# SDF2L1 (Stromal cell derived factor 2 like 1) in Sus scrofa

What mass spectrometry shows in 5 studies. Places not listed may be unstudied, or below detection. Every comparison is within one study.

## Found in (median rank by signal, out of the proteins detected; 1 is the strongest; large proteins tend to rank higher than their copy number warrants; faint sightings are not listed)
- pancreas	#620 of 6500 (2 studies, 590 to 650)
- liver	#880 of 5600 (1 study)
- endometrium	#3000 of 5100 (1 study)
- lung	#4300 of 6100 (1 study)